**CHLRE_03g182050v5, Long-chain-fatty-acid--CoA ligase, Chlamydomonas reinhardtii**

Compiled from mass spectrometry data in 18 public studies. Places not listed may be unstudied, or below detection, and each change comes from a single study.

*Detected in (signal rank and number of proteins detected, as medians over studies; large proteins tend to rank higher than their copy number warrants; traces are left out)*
cultured cells; rank 780 of 2700 (16 studies, middle half 440 to 1000)

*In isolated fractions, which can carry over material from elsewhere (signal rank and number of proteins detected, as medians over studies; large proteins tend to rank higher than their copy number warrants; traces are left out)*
cultured cells, lipid droplets; rank 86 of 390 (1 study)
cultured cells, thylakoids; rank 370 of 2200 (1 study)

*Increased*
very low CO2 (24 h) vs high CO2, in wild type [Chlamydomonas reinhardtii CC-4349 cells grown photoautotrophically]: 1.6× (n=6)